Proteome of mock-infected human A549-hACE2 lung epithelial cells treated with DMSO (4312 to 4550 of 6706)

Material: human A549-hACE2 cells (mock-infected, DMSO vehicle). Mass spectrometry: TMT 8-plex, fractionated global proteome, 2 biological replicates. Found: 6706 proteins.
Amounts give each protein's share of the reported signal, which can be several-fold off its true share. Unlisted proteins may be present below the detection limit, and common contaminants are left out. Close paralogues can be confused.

| gene | protein id | description | share (ppm) |
| --- | --- | --- | --- |
| YEATS4 | O95619 | YEATS domain-containing protein 4 | 38 |
| SLU7 | O95391 | Pre-mRNA-splicing factor SLU7 | 38 |
| GLUD2 | P49448 | Glutamate dehydrogenase 2, mitochondrial | 38 |
| MRPL18 | Q9H0U6 | Large ribosomal subunit protein uL18m | 38 |
| PLP2 | Q04941 | Proteolipid protein 2 | 38 |
| WWTR1 | Q9GZV5 | WW domain-containing transcription regulator protein 1 | 38 |
| HAUS2 | Q9NVX0 | HAUS augmin-like complex subunit 2 | 38 |
| PEX5 | P50542 | Peroxisomal targeting signal 1 receptor | 38 |
| MTMR12 | Q9C0I1 | Myotubularin-related protein 12 | 38 |
| NDC80 | O14777 | Kinetochore protein NDC80 homolog | 38 |
| HMGN4 | O00479 | High mobility group nucleosome-binding domain-containing protein 4 | 38 |
| SMG6 | Q86US8 | Telomerase-binding protein EST1A | 38 |
| UCKL1 | Q9NWZ5 | Uridine-cytidine kinase-like 1 | 38 |
| NIBAN1 | Q9BZQ8 | Protein Niban 1 | 38 |
| PRAF2 | O60831 | PRA1 family protein 2 | 38 |
| DNAJB2 | P25686 | DnaJ homolog subfamily B member 2 | 38 |
| SFSWAP | Q12872 | Splicing factor, suppressor of white-apricot homolog | 38 |
| ABCA3 | Q99758 | Phospholipid-transporting ATPase ABCA3 | 38 |
| CHM | P24386 | Rab proteins geranylgeranyltransferase component A 1 | 38 |
| LRRC41 | Q15345 | Leucine-rich repeat-containing protein 41 | 38 |
| MBD2 | Q9UBB5 | Methyl-CpG-binding domain protein 2 | 37 |
| WWC1 | Q8IX03 | Protein KIBRA | 37 |
| CHD9 | Q3L8U1 | Chromodomain-helicase-DNA-binding protein 9 | 37 |
| SNX8 | Q9Y5X2 | Sorting nexin-8 | 37 |
| DPP8 | Q6V1X1 | Dipeptidyl peptidase 8 | 37 |
| PPP1R21 | Q6ZMI0 | Protein phosphatase 1 regulatory subunit 21 | 37 |
| ARMC10 | Q8N2F6 | Armadillo repeat-containing protein 10 | 37 |
| BRF1 | Q92994 | Transcription factor IIIB 90 kDa subunit | 37 |
| PURB | Q96QR8 | Transcriptional regulator protein Pur-beta | 37 |
| AUH | Q13825 | Methylglutaconyl-CoA hydratase, mitochondrial | 37 |
| GGCX | P38435 | Vitamin K-dependent gamma-carboxylase | 37 |
| NTMT1 | Q9BV86 | N-terminal Xaa-Pro-Lys N-methyltransferase 1 | 37 |
| DHX33 | Q9H6R0 | ATP-dependent RNA helicase DHX33 | 37 |
| TRAPPC5 | Q8IUR0 | Trafficking protein particle complex subunit 5 | 37 |
| RSL24D1 | Q9UHA3 | Probable ribosome biogenesis protein RLP24 | 37 |
| NME4 | O00746 | Nucleoside diphosphate kinase, mitochondrial | 37 |
| INTS9 | Q9NV88 | Integrator complex subunit 9 | 37 |
| ATXN3 | P54252 | Ataxin-3 | 37 |
| OGFR | Q9NZT2 | Opioid growth factor receptor | 37 |
| INTS11 | Q5TA45 | Integrator complex subunit 11 | 37 |
| NSD3 | Q9BZ95 | Histone-lysine N-methyltransferase NSD3 | 37 |
| ZFC3H1 | O60293 | Zinc finger C3H1 domain-containing protein | 37 |
| NBEAL1 | Q6ZS30 | Neurobeachin-like protein 1 | 37 |
| TGFB1I1 | O43294 | Transforming growth factor beta-1-induced transcript 1 protein | 37 |
| CRELD2 | Q6UXH1 | Protein disulfide isomerase CRELD2 | 37 |
| URB1 | O60287 | Nucleolar pre-ribosomal-associated protein 1 | 37 |
| LRRC8D | Q7L1W4 | Volume-regulated anion channel subunit LRRC8D | 37 |
| JAG1 | P78504 | Protein jagged-1 | 37 |
| SLC9A6 | Q92581 | Sodium/hydrogen exchanger 6 | 37 |
| KIF22 | Q14807 | Kinesin-like protein KIF22 | 37 |
| SLC15A4 | Q8N697 | Solute carrier family 15 member 4 | 37 |
| NUBPL | Q8TB37 | Iron-sulfur cluster transfer protein NUBPL | 37 |
| SPC24 | Q8NBT2 | Kinetochore protein Spc24 | 37 |
| FBXL20 | Q96IG2 | F-box/LRR-repeat protein 20 | 37 |
| TOE1 | Q96GM8 | Target of EGR1 protein 1 | 37 |
| NCOA7 | Q8NI08 | Nuclear receptor coactivator 7 | 37 |
| CHDH | Q8NE62 | Choline dehydrogenase, mitochondrial | 37 |
| L1RE1 | Q9UN81 | LINE-1 retrotransposable element ORF1 protein | 37 |
| QRSL1 | Q9H0R6 | Glutamyl-tRNA(Gln) amidotransferase subunit A, mitochondrial | 37 |
| NMRAL1 | Q9HBL8 | NmrA-like family domain-containing protein 1 | 37 |
| PET100 | P0DJ07 | Protein PET100 homolog, mitochondrial | 37 |
| SEPTIN8 | Q92599 | Septin-8 | 37 |
| TSR2 | Q969E8 | Pre-rRNA-processing protein TSR2 homolog | 37 |
| DIPK2A | Q8NDZ4 | Divergent protein kinase domain 2A | 37 |
| RALB | P11234 | Ras-related protein Ral-B | 37 |
| MED29 | Q9NX70 | Mediator of RNA polymerase II transcription subunit 29 | 37 |
| HPF1 | Q9NWY4 | Histone PARylation factor 1 | 37 |
| AAMP | Q13685 | Angio-associated migratory cell protein | 37 |
| RANBP6 | O60518 | Ran-binding protein 6 | 37 |
| INTS5 | Q6P9B9 | Integrator complex subunit 5 | 36 |
| CFH | P08603 | Complement factor H | 36 |
| CTDP1 | Q9Y5B0 | RNA polymerase II subunit A C-terminal domain phosphatase | 36 |
| HSD17B7 | P56937 | 3-keto-steroid reductase/17-beta-hydroxysteroid dehydrogenase 7 | 36 |
| DPCD | Q9BVM2 | Protein DPCD | 36 |
| MAP2K6 | P52564 | Dual specificity mitogen-activated protein kinase kinase 6 | 36 |
| MICALL1 | Q8N3F8 | MICAL-like protein 1 | 36 |
| TPRKB | Q9Y3C4 | EKC/KEOPS complex subunit TPRKB | 36 |
| BORCS5 | Q969J3 | BLOC-1-related complex subunit 5 | 36 |
| BIRC2 | Q13490 | Baculoviral IAP repeat-containing protein 2 | 36 |
| USP19 | O94966 | Ubiquitin carboxyl-terminal hydrolase 19 | 36 |
| KMT2B | Q9UMN6 | Histone-lysine N-methyltransferase 2B | 36 |
| FBXO3 | Q9UK99 | F-box only protein 3 | 36 |
| TFPI | P10646 | Tissue factor pathway inhibitor | 36 |
| TXNL4A | P83876 | Thioredoxin-like protein 4A | 36 |
| CSNK1D | P48730 | Casein kinase I isoform delta | 36 |
| MIDEAS | Q6PJG2 | Mitotic deacetylase-associated SANT domain protein | 36 |
| AMFR | Q9UKV5 | E3 ubiquitin-protein ligase AMFR | 36 |
| KIAA2013 | Q8IYS2 | Uncharacterized protein KIAA2013 | 36 |
| DCTN5 | Q9BTE1 | Dynactin subunit 5 | 36 |
| ANKZF1 | Q9H8Y5 | tRNA endonuclease ANKZF1 | 36 |
| AGFG2 | O95081 | Arf-GAP domain and FG repeat-containing protein 2 | 36 |
| PLEKHG2 | Q9H7P9 | Pleckstrin homology domain-containing family G member 2 | 36 |
| GATAD2A | Q86YP4 | Transcriptional repressor p66-alpha | 36 |
| LRRC57 | Q8N9N7 | Leucine-rich repeat-containing protein 57 | 36 |
| ZBTB38 | Q8NAP3 | Zinc finger and BTB domain-containing protein 38 | 36 |
| TTC33 | Q6PID6 | Tetratricopeptide repeat protein 33 | 36 |
| GUK1 | Q16774 | Guanylate kinase | 36 |
| PLAUR | Q03405 | Urokinase plasminogen activator surface receptor | 36 |
| NUSAP1 | Q9BXS6 | Nucleolar and spindle-associated protein 1 | 36 |
| HAUS4 | Q9H6D7 | HAUS augmin-like complex subunit 4 | 36 |
| SNX7 | Q9UNH6 | Sorting nexin-7 | 36 |
| DTD1 | Q8TEA8 | D-aminoacyl-tRNA deacylase 1 | 36 |
| TRAPPC1 | Q9Y5R8 | Trafficking protein particle complex subunit 1 | 36 |
| NBEAL2 | Q6ZNJ1 | Neurobeachin-like protein 2 | 36 |
| CLCN3 | P51790 | H(+)/Cl(-) exchange transporter 3 | 36 |
| CAV2 | P51636 | Caveolin-2 | 36 |
| COX19 | Q49B96 | Cytochrome c oxidase assembly protein COX19 | 36 |
| KTI12 | Q96EK9 | Protein KTI12 homolog | 36 |
| MORC2 | Q9Y6X9 | ATPase MORC2 | 36 |
| RSRC2 | Q7L4I2 | Arginine/serine-rich coiled-coil protein 2 | 36 |
| SORBS3 | O60504 | Vinexin | 36 |
| MED24 | O75448 | Mediator of RNA polymerase II transcription subunit 24 | 36 |
| SGPP1 | Q9BX95 | Sphingosine-1-phosphate phosphatase 1 | 36 |
| CXXC1 | Q9P0U4 | CXXC-type zinc finger protein 1 | 36 |
| USP32 | Q8NFA0 | Ubiquitin carboxyl-terminal hydrolase 32 | 36 |
| CDKAL1 | Q5VV42 | Threonylcarbamoyladenosine tRNA methylthiotransferase | 35 |
| HSDL1 | Q3SXM5 | Inactive hydroxysteroid dehydrogenase-like protein 1 | 35 |
| DPAGT1 | Q9H3H5 | UDP-N-acetylglucosamine--dolichyl-phosphate N-acetylglucosaminephosphotransferase | 35 |
| SGF29 | Q96ES7 | SAGA-associated factor 29 | 35 |
| FOXRED1 | Q96CU9 | FAD-dependent oxidoreductase domain-containing protein 1 | 35 |
| PDZD11 | Q5EBL8 | PDZ domain-containing protein 11 | 35 |
| VMA21 | Q3ZAQ7 | Vacuolar ATPase assembly integral membrane protein VMA21 | 35 |
| CLK3 | P49761 | Dual specificity protein kinase CLK3 | 35 |
| MOCS3 | O95396 | Adenylyltransferase and sulfurtransferase MOCS3 | 35 |
| NRF1 | Q16656 | Nuclear respiratory factor 1 | 35 |
| PHKG2 | P15735 | Phosphorylase b kinase gamma catalytic chain, liver/testis isoform | 35 |
| NRBP1 | Q9UHY1 | Nuclear receptor-binding protein | 35 |
| UEVLD | Q8IX04 | Ubiquitin-conjugating enzyme E2 variant 3 | 35 |
| PACSIN3 | Q9UKS6 | Protein kinase C and casein kinase substrate in neurons protein 3 | 35 |
| IMP3 | Q9NV31 | U3 small nucleolar ribonucleoprotein protein IMP3 | 35 |
| BCKDHB | P21953 | 2-oxoisovalerate dehydrogenase subunit beta, mitochondrial | 35 |
| NCS1 | P62166 | Neuronal calcium sensor 1 | 35 |
| MLST8 | Q9BVC4 | Target of rapamycin complex subunit LST8 | 35 |
| USP13 | Q92995 | Ubiquitin carboxyl-terminal hydrolase 13 | 35 |
| TIMM17B | O60830 | Mitochondrial import inner membrane translocase subunit Tim17-B | 35 |
| TAP1 | Q03518 | Antigen peptide transporter 1 | 35 |
| CDC123 | O75794 | Translation initiation factor eIF2 assembly protein | 35 |
| IGFBP4 | P22692 | Insulin-like growth factor-binding protein 4 | 35 |
| MYADM | Q96S97 | Myeloid-associated differentiation marker | 35 |
| JAGN1 | Q8N5M9 | Protein jagunal homolog 1 | 35 |
| IFT122 | Q9HBG6 | Intraflagellar transport protein 122 homolog | 35 |
| NFYC | Q13952 | Nuclear transcription factor Y subunit gamma | 35 |
| COQ3 | Q9NZJ6 | Ubiquinone biosynthesis O-methyltransferase, mitochondrial | 35 |
| MTM1 | Q13496 | Myotubularin | 35 |
| SIRT5 | Q9NXA8 | NAD-dependent protein deacylase sirtuin-5, mitochondrial | 35 |
| NECTIN3 | Q9NQS3 | Nectin-3 | 35 |
| TMEM167A | Q8TBQ9 | Protein kish-A | 35 |
| ASMTL | O95671 | Probable bifunctional dTTP/UTP pyrophosphatase/methyltransferase protein | 35 |
| PEA15 | Q15121 | Astrocytic phosphoprotein PEA-15 | 35 |
| ARRB2 | P32121 | Beta-arrestin-2 | 35 |
| GPCPD1 | Q9NPB8 | Glycerophosphocholine phosphodiesterase GPCPD1 | 35 |
| GNG5 | P63218 | Guanine nucleotide-binding protein G(I)/G(S)/G(O) subunit gamma-5 | 35 |
| FGD6 | Q6ZV73 | FYVE, RhoGEF and PH domain-containing protein 6 | 35 |
| REPIN1 | Q9BWE0 | DNA-binding protein REPIN1 | 35 |
| USP16 | Q9Y5T5 | Ubiquitin carboxyl-terminal hydrolase 16 | 35 |
| ZMIZ1 | Q9ULJ6 | Zinc finger MIZ domain-containing protein 1 | 35 |
| PHLDB1 | Q86UU1 | Pleckstrin homology-like domain family B member 1 | 35 |
| UBE2A | P49459 | Ubiquitin-conjugating enzyme E2 A | 35 |
| ATG4B | Q9Y4P1 | Cysteine protease ATG4B | 35 |
| CPEB4 | Q17RY0 | Cytoplasmic polyadenylation element-binding protein 4 | 35 |
| ZNHIT6 | Q9NWK9 | Box C/D snoRNA protein 1 | 35 |
| KIAA0319L | Q8IZA0 | Dyslexia-associated protein KIAA0319-like protein | 34 |
| MTMR1 | Q13613 | Phosphatidylinositol-3-phosphate phosphatase MTMR1 | 34 |
| YAF2 | Q8IY57 | YY1-associated factor 2 | 34 |
| CNNM2 | Q9H8M5 | Metal transporter CNNM2 | 34 |
| NEK7 | Q8TDX7 | Serine/threonine-protein kinase Nek7 | 34 |
| FCSK | Q8N0W3 | L-fucose kinase | 34 |
| MTMR10 | Q9NXD2 | Myotubularin-related protein 10 | 34 |
| MBLAC2 | Q68D91 | Acyl-coenzyme A thioesterase MBLAC2 | 34 |
| ALDH1L2 | Q3SY69 | Mitochondrial 10-formyltetrahydrofolate dehydrogenase | 34 |
| DDX49 | Q9Y6V7 | Probable ATP-dependent RNA helicase DDX49 | 34 |
| KIAA1191 | Q96A73 | Putative monooxygenase p33MONOX | 34 |
| HMMR | O75330 | Hyaluronan mediated motility receptor | 34 |
| NAA40 | Q86UY6 | N-alpha-acetyltransferase 40 | 34 |
| NBR1 | Q14596 | Next to BRCA1 gene 1 protein | 34 |
| MLLT3 | P42568 | Protein AF-9 | 34 |
| CDCA2 | Q69YH5 | Cell division cycle-associated protein 2 | 34 |
| TNPO2 | O14787 | Transportin-2 | 34 |
| PNO1 | Q9NRX1 | RNA-binding protein PNO1 | 34 |
| VPS11 | Q9H270 | Vacuolar protein sorting-associated protein 11 homolog | 34 |
| DDX31 | Q9H8H2 | ATP-dependent DNA helicase DDX31 | 34 |
| HSF1 | Q00613 | Heat shock factor protein 1 | 34 |
| MFGE8 | Q08431 | Lactadherin | 34 |
| ERAL1 | O75616 | GTPase Era, mitochondrial | 34 |
| DNAL1 | Q4LDG9 | Dynein axonemal light chain 1 | 34 |
| TMEM201 | Q5SNT2 | Transmembrane protein 201 | 34 |
| TMED8 | Q6PL24 | Protein TMED8 | 34 |
| HSPA12A | O43301 | Heat shock 70 kDa protein 12A | 34 |
| HPS5 | Q9UPZ3 | BLOC-2 complex member HPS5 | 34 |
| RNF220 | Q5VTB9 | E3 ubiquitin-protein ligase RNF220 | 34 |
| YJU2 | Q9BW85 | Splicing factor YJU2 | 34 |
| PHRF1 | Q9P1Y6 | PHD and RING finger domain-containing protein 1 | 34 |
| RPP25L | Q8N5L8 | Ribonuclease P protein subunit p25-like protein | 34 |
| HMG20A | Q9NP66 | High mobility group protein 20A | 34 |
| RIOK2 | Q9BVS4 | Serine/threonine-protein kinase RIO2 | 34 |
| LSM8 | O95777 | U6 snRNA-associated Sm-like protein LSm8 | 34 |
| TRAPPC2L | Q9UL33 | Trafficking protein particle complex subunit 2-like protein | 34 |
| PSMB10 | P40306 | Proteasome subunit beta type-10 | 34 |
| LSM12 | Q3MHD2 | Protein LSM12 | 34 |
| UTP25 | Q68CQ4 | U3 small nucleolar RNA-associated protein 25 homolog | 34 |
| DHRSX | Q8N5I4 | Polyprenol dehydrogenase | 34 |
| PARP9 | Q8IXQ6 | Protein mono-ADP-ribosyltransferase PARP9 | 34 |
| RNF123 | Q5XPI4 | E3 ubiquitin-protein ligase RNF123 | 34 |
| ITGA4 | P13612 | Integrin alpha-4 | 33 |
| GPRIN3 | Q6ZVF9 | G protein-regulated inducer of neurite outgrowth 3 | 33 |
| URB2 | Q14146 | Unhealthy ribosome biogenesis protein 2 homolog | 33 |
| SEPTIN6 | Q14141 | Septin-6 | 33 |
| GTPBP10 | A4D1E9 | GTP-binding protein 10 | 33 |
| CD276 | Q5ZPR3 | CD276 antigen | 33 |
| NCBP2 | P52298 | Nuclear cap-binding protein subunit 2 | 33 |
| BTN2A1 | Q7KYR7 | Butyrophilin subfamily 2 member A1 | 33 |
| PANK2 | Q9BZ23 | Pantothenate kinase 2, mitochondrial | 33 |
| NEMP1 | O14524 | Nuclear envelope integral membrane protein 1 | 33 |
| SENP3 | Q9H4L4 | Sentrin-specific protease 3 | 33 |
| LSM6 | P62312 | U6 snRNA-associated Sm-like protein LSm6 | 33 |
| TMEM209 | Q96SK2 | Transmembrane protein 209 | 33 |
| PDP1 | Q9P0J1 | [Pyruvate dehydrogenase [acetyl-transferring]]-phosphatase 1, mitochondrial | 33 |
| ITGA1 | P56199 | Integrin alpha-1 | 33 |
| SYF2 | O95926 | Pre-mRNA-splicing factor SYF2 | 33 |
| ANAPC4 | Q9UJX5 | Anaphase-promoting complex subunit 4 | 33 |
| CREG1 | O75629 | Protein CREG1 | 33 |
| UVRAG | Q9P2Y5 | UV radiation resistance-associated gene protein | 33 |
| RBM24/RBM38 | Q9BX46 | RNA-binding protein 24 | 33 |
| FGFR1 | P11362 | Fibroblast growth factor receptor 1 | 33 |
| INIP | Q9NRY2 | SOSS complex subunit C | 33 |
| AKT1S1 | Q96B36 | Proline-rich AKT1 substrate 1 | 33 |
| RBFOX2/RBFOX1 | O43251 | RNA binding protein fox-1 homolog 2 | 33 |
| CDH17 | Q12864 | Cadherin-17 | 33 |
| MOCS2 | O96007 | Molybdopterin synthase catalytic subunit | 33 |
| TMEM65 | Q6PI78 | Transmembrane protein 65 | 33 |
| TDP2 | O95551 | Tyrosyl-DNA phosphodiesterase 2 | 33 |
| MED4 | Q9NPJ6 | Mediator of RNA polymerase II transcription subunit 4 | 33 |
| SUPT4H1 | P63272 | Transcription elongation factor SPT4 | 33 |
| TIMM29 | Q9BSF4 | Mitochondrial import inner membrane translocase subunit Tim29 | 33 |
| STX2 | P32856 | Syntaxin-2 | 33 |
| ARHGAP26 | Q9UNA1 | Rho GTPase-activating protein 26 | 33 |
| PDRG1 | Q9NUG6 | p53 and DNA damage-regulated protein 1 | 33 |
| DNASE2 | O00115 | Deoxyribonuclease-2-alpha | 33 |
| NOL3 | O60936 | Nucleolar protein 3 | 33 |